Sec24B protein, putative (5565782), Aedes aegypti [A0A1S4F969]

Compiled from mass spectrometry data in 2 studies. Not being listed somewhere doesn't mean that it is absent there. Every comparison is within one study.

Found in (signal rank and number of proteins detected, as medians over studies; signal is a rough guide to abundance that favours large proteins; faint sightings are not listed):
• adult female — rank 270 of 450 (1 study)
• testis (Aedes aegypti with Wolbachia pipientis) — rank 840 of 2400 (1 study)
• larva — rank 570 of 860 (1 study)

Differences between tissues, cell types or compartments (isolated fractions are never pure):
• early embryo vs testis — Aedes aegypti — 3× lower (n=3)